Title: Trp-Arg

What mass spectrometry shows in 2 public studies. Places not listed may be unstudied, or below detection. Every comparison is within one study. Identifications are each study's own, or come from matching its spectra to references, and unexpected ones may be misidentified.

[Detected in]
- jejunum lumen (Homo sapiens) [1 study]
- A549 cells (Homo sapiens) [1 study]
- A549 cells (Homo sapiens with Rickettsia parkeri) [1 study]